**F36G3.2 – Uncharacterized protein F36G3.2 in Caenorhabditis elegans**

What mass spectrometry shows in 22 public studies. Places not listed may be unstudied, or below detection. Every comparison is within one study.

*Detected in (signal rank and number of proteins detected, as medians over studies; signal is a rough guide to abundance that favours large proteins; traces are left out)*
• whole animal; #1700 of 4700 (4 studies, 1400 to 2400)
• whole organism; #1700 of 4800 (4 studies, 1400 to 2100)
• L4 larva; #1900 of 6000 (1 study)
• young adult; #2000 of 5200 (2 studies, 1700 to 2300)
• larva; #1600 of 3300 (1 study)
• whole body; #2400 of 5100 (7 studies, 1200 to 3100)
• gravid adult; #2300 of 3400 (1 study)

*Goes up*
• insoluble fraction of lysate from non-synchronized hsp-17 deletion Caenorhabditis elegans heated at 37 °C | added Sip1 vs no added chaperone | 5.2× (n=4)

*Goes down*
• single whole adult Caenorhabditis elegans worms | adult day 10 vs adult day 1 | 1.7× (n=10)
• single whole adult Caenorhabditis elegans worms | adult day 10 vs adult day 5 | 1.7× (n=10)
• insoluble protein aggregates from Caenorhabditis elegans | day 6 vs day 0, wild type | 2× (n=3)
• whole adult C. elegans worms | day 5 vs day 1 of adulthood, wild type | 2× (n=4)